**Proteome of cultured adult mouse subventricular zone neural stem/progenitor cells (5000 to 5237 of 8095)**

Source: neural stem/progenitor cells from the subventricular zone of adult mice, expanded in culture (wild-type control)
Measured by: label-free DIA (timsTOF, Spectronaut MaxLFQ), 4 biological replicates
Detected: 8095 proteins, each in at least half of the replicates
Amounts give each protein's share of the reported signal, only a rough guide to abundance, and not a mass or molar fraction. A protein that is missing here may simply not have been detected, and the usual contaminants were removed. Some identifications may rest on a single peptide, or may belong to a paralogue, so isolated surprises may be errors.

5000. Atg16l1 [Q8C0J2]	12 ppm
5001. Fam76b [Q80XP8]	12 ppm
5002. Tmem129 [Q8K304]	12 ppm
5003. Crocc [Q8CJ40]	12 ppm
5004. Tmem106b [Q80X71]	12 ppm
5005. Pip4p1 [Q3TWL2]	12 ppm
5006. Ints15 [Q8BGA7]	12 ppm
5007. Senp1 [P59110]	12 ppm
5008. Tm7sf3 [Q9CRG1]	12 ppm
5009. Gng10 [Q9CXP8]	12 ppm
5010. Zmym3 [Q9JLM4]	12 ppm
5011. Ammecr1l [Q8JZZ6]	12 ppm
5012. Ccser2 [Q3UHI0]	12 ppm
5013. Pnpla6 [Q3TRM4]	12 ppm
5014. Thap12 [Q9CUX1]	12 ppm
5015. Mlf2 [Q99KX1]	12 ppm
5016. Nol3 [Q9D1X0]	12 ppm
5017. Antkmt [Q501J2]	12 ppm
5018. Apbb1 [Q9QXJ1]	12 ppm
5019. Ntan1 [Q64311]	12 ppm
5020. Klhl42 [Q8BFQ9]	12 ppm
5021. Fgfr1 [P16092]	12 ppm
5022. Cetn3 [O35648]	12 ppm
5023. Arl14ep [Q8BIX3]	12 ppm
5024. Ggcx [Q9QYC7]	12 ppm
5025. Tbc1d9 [Q3UYK3]	12 ppm, seen in 3 of 4
5026. Rdh14 [Q9ERI6]	12 ppm
5027. Rmnd1 [Q8CI78]	12 ppm
5028. Cnot4 [Q8BT14]	12 ppm
5029. Chmp6 [P0C0A3]	12 ppm
5030. Znhit3 [Q9CQK1]	12 ppm
5031. Rb1 [P13405]	12 ppm
5032. Fig4 [Q91WF7]	12 ppm
5033. Wdtc1 [Q80ZK9]	12 ppm
5034. Cep97 [Q9CZ62]	12 ppm
5035. Mrpl51 [Q9CPY1]	12 ppm
5036. Tor2a [Q8R1J9]	12 ppm
5037. Arhgap26 [Q6ZQ82]	12 ppm
5038. Ciao2a [Q9DCL2]	12 ppm
5039. Usp16 [Q99LG0]	12 ppm
5040. Atr [Q9JKK8]	12 ppm
5041. Tsc22d3 [Q9Z2S7]	12 ppm
5042. Abl1 [P00520]	12 ppm
5043. Pop4 [Q9CR08]	12 ppm
5044. Scamp5 [Q9JKD3]	12 ppm
5045. Pde3b [Q61409]	12 ppm
5046. Ect2 [Q07139]	12 ppm
5047. Pdpr [Q7TSQ8]	12 ppm
5048. Gnb4 [P29387]	12 ppm
5049. Lin9 [Q8C735]	12 ppm
5050. Helz [Q6DFV5]	12 ppm
5051. Cmc2 [Q8K199]	12 ppm
5052. Nprl3 [Q8VIJ8]	12 ppm
5053. Nsun5 [Q8K4F6]	12 ppm
5054. Scaf1 [Q5U4C3]	12 ppm
5055. Yju2 [Q9D6J3]	12 ppm
5056. Pla2g15 [Q8VEB4]	12 ppm
5057. Zer1 [Q80ZJ6]	12 ppm
5058. Gla [P51569]	12 ppm
5059. Snip1 [Q8BIZ6]	12 ppm
5060. Ypel5 [P62700]	12 ppm
5061. Pex11b [Q9Z210]	12 ppm
5062. Riok2 [Q9CQS5]	12 ppm
5063. Smoc1 [Q8BLY1]	12 ppm
5064. Pus3 [Q9JI38]	12 ppm
5065. Wdr47 [Q8CGF6]	12 ppm
5066. Smap [Q9R0P4]	12 ppm
5067. Dner [Q8JZM4]	12 ppm
5068. Dctn5 [Q9QZB9]	12 ppm
5069. Unc119 [Q9Z2R6]	12 ppm
5070. Mga [A2AWL7]	12 ppm
5071. Llph [Q9D945]	12 ppm
5072. Mtmr12 [Q80TA6]	12 ppm
5073. Nsl1 [Q8K305]	12 ppm
5074. Pik3cb [Q8BTI9]	12 ppm
5075. Bicd1 [Q8BR07]	12 ppm
5076. Ift20 [Q61025]	12 ppm
5077. Szt2 [A2A9C3]	11 ppm
5078. Rraga [Q80X95]	11 ppm
5079. Ttc9c [Q810A3]	11 ppm
5080. Scd1 [P13516]	11 ppm
5081. Rgl2 [Q61193]	11 ppm
5082. Stx6 [Q9JKK1]	11 ppm
5083. Acot9 [Q9R0X4]	11 ppm
5084. Trmu [Q9DAT5]	11 ppm
5085. Cyhr1 [Q9QXA1]	11 ppm
5086. Mettl15 [Q9DCL4]	11 ppm
5087. Msh3 [P13705]	11 ppm
5088. Q80X32, UPF0461 protein C5orf24 homolog	11 ppm
5089. Exoc6 [Q8R313]	11 ppm
5090. Ank3 [G5E8K5]	11 ppm
5091. Polr2m [Q6P6I6]	11 ppm
5092. Ccdc86 [Q9JJ89]	11 ppm
5093. Msl1 [Q6PDM1]	11 ppm
5094. Arl8b [Q9CQW2]	11 ppm
5095. Pcnx3 [Q8VI59]	11 ppm
5096. Meis1 [Q60954]	11 ppm
5097. Riok3 [Q9DBU3]	11 ppm
5098. Dtd1 [Q9DD18]	11 ppm
5099. Asb6 [Q91ZU1]	11 ppm
5100. Rxra [P28700]	11 ppm
5101. Atp1a3 [Q6PIC6]	11 ppm
5102. Tfb1m [Q8JZM0]	11 ppm
5103. Psmd10 [Q9Z2X2]	11 ppm
5104. Aktip [Q64362]	11 ppm
5105. Tmcc1 [Q69ZZ6]	11 ppm
5106. Gmeb1 [Q9JL60]	11 ppm
5107. Nsmaf [O35242]	11 ppm
5108. Polr3f [Q921X6]	11 ppm
5109. Ccdc136 [Q3TVA9]	11 ppm
5110. Dctn6 [Q9WUB4]	11 ppm
5111. Fbxl19 [Q6PB97]	11 ppm
5112. Rap1gap [A2ALS5]	11 ppm
5113. Mmp14 [P53690]	11 ppm
5114. Znf593 [Q9DB42]	11 ppm
5115. Brd9 [Q3UQU0]	11 ppm
5116. Ccdc90b [Q8C3X2]	11 ppm
5117. Trappc1 [Q5NCF2]	11 ppm
5118. Rgs10 [Q9CQE5]	11 ppm
5119. Zfand6 [Q9DCH6]	11 ppm
5120. Mpp7 [Q8BVD5]	11 ppm
5121. Klhl11 [Q8CE33]	11 ppm
5122. Rnf31 [Q924T7]	11 ppm
5123. Irs1 [P35569]	11 ppm
5124. Robo2 [Q7TPD3]	11 ppm
5125. Wdr81 [Q5ND34]	11 ppm
5126. Tbc1d12 [Q6A039]	11 ppm
5127. Ap4m1 [Q9JKC7]	11 ppm
5128. Mettl2 [Q8BMK1]	11 ppm
5129. Cyb5r1 [Q9DB73]	11 ppm
5130. Dll1 [Q61483]	11 ppm
5131. Fgf2 [P15655]	11 ppm
5132. Usp1 [Q8BJQ2]	11 ppm
5133. Zkscan3 [Q91VW9]	11 ppm
5134. Gnpnat1 [Q9JK38]	11 ppm
5135. Ncaph2 [Q8BSP2]	11 ppm
5136. Acsl1 [P41216]	11 ppm
5137. Commd5 [Q8R395]	11 ppm
5138. Gpbp1 [Q6NXH3]	11 ppm
5139. Sall1 [Q9ER74]	11 ppm
5140. Sh3bp1 [P55194]	11 ppm
5141. Gstk1 [Q9DCM2]	11 ppm
5142. Aen [Q9CZI9]	11 ppm
5143. Wars2 [Q9CYK1]	11 ppm
5144. Arid4b [A2CG63]	11 ppm
5145. Tgfbrap1 [Q3UR70]	11 ppm
5146. Atxn3 [Q9CVD2]	11 ppm
5147. Edrf1 [Q6GQV7]	11 ppm
5148. Tab2 [Q99K90]	11 ppm
5149. Rps6ka4 [Q9Z2B9]	11 ppm
5150. Elapor2 [Q3UZV7]	11 ppm
5151. Rab28 [Q99KL7]	11 ppm
5152. Ccnl2 [Q9JJA7]	11 ppm
5153. Rab32 [Q9CZE3]	11 ppm
5154. Rapgef4 [Q9EQZ6]	11 ppm
5155. Rexo4 [Q6PAQ4]	11 ppm
5156. Rlim [Q9WTV7]	11 ppm
5157. Trim3 [Q9R1R2]	11 ppm
5158. Gtpbp6 [Q3U6U5]	11 ppm
5159. Obi1 [Q8K2Y0]	11 ppm
5160. Scnm1 [Q8K136]	11 ppm
5161. Arrb2 [Q91YI4]	11 ppm
5162. Nxn [P97346]	11 ppm
5163. Hgsnat [Q3UDW8]	11 ppm
5164. Znf143 [O70230]	11 ppm
5165. Gins2 [Q9D600]	11 ppm
5166. Ndufaf5 [A2APY7]	11 ppm
5167. Ube2d3 [P61079]	11 ppm
5168. Fbh1 [Q8K2I9]	11 ppm
5169. Rabl2 [E9Q9D5]	11 ppm
5170. Acad10 [Q8K370]	11 ppm
5171. Rcor2 [Q8C796]	11 ppm
5172. Smim12 [Q78RX3]	11 ppm
5173. Rad18 [Q9QXK2]	11 ppm
5174. Abcb10 [Q9JI39]	11 ppm
5175. Tubgcp5 [Q8BKN5]	11 ppm
5176. Fam210a [Q8BGY7]	11 ppm
5177. Orc6 [Q9WUJ8]	11 ppm
5178. Aup1 [P70295]	11 ppm
5179. Gnb5 [P62881]	11 ppm
5180. Maco1 [Q7TQE6]	11 ppm
5181. Wdr73 [Q9CWR1]	11 ppm
5182. Trim59 [Q922Y2]	11 ppm
5183. Pyurf [Q9D1C3]	11 ppm
5184. Coil [Q5SU73]	11 ppm
5185. Tma16 [Q9CR02]	11 ppm
5186. Hdac5 [Q9Z2V6]	11 ppm
5187. Trak1 [Q6PD31]	11 ppm
5188. Kdm4c [Q8VCD7]	11 ppm
5189. Selenbp1 [P17563]	11 ppm
5190. Tti2 [Q8BGV4]	11 ppm
5191. Timm17b [Q9Z0V7]	11 ppm
5192. Mier1 [Q5UAK0]	11 ppm
5193. Lmf1 [Q3U3R4]	11 ppm
5194. Stx17 [Q9D0I4]	11 ppm
5195. Mcl1 [P97287]	11 ppm
5196. Micos10 [Q7TNS2]	11 ppm
5197. Xrcc4 [Q924T3]	11 ppm
5198. Mt3 [P28184]	11 ppm
5199. Kyat1 [Q8BTY1]	11 ppm
5200. Airim [Q499E6]	11 ppm
5201. Pkd2 [O35245]	11 ppm
5202. Med11 [Q9D8C6]	11 ppm
5203. Afg1l [Q3V384]	11 ppm
5204. Pet117 [P0DJF2]	11 ppm
5205. Acd [Q5EE38]	11 ppm
5206. Mdm1 [Q9D067]	11 ppm
5207. Rps6kc1 [Q8BLK9]	11 ppm
5208. Entpd6 [Q3U0P5]	11 ppm
5209. Jmy [Q9QXM1]	11 ppm
5210. Sowahc [Q8C0J6]	11 ppm
5211. Trappc2 [Q9CQP2]	11 ppm
5212. Polr1f [Q78WZ7]	10 ppm
5213. Cdan1 [Q8CC12]	10 ppm
5214. Mtnd4 [P03911]	10 ppm
5215. Ube2j2 [Q6P073]	10 ppm
5216. Pphln1 [Q8K2H1]	10 ppm
5217. Poll [Q9QXE2]	10 ppm
5218. Smn1 [P97801]	10 ppm
5219. Ldb1 [P70662]	10 ppm
5220. Sike1 [Q9CPR7]	10 ppm
5221. Atpaf2 [Q91YY4]	10 ppm
5222. Nol12 [Q8BG17]	10 ppm
5223. Tfb2m [Q3TL26]	10 ppm
5224. Smim11 [Q99J19]	10 ppm
5225. Fiz1 [Q9WTJ4]	10 ppm
5226. Nme3 [Q9WV85]	10 ppm
5227. Nfatc1 [O88942]	10 ppm
5228. Scamp4 [Q9JKV5]	10 ppm
5229. Prox1 [P48437]	10 ppm
5230. R3hcc1l [Q8BJM3]	10 ppm
5231. Use1 [Q9CQ56]	10 ppm
5232. Akap10 [O88845]	10 ppm
5233. Flot1 [O08917]	10 ppm
5234. Rusf1 [Q91W34]	10 ppm
5235. Cog8 [Q9JJA2]	10 ppm
5236. Phyhip [Q8K0S0]	10 ppm
5237. Polr3d [Q91WD1]	10 ppm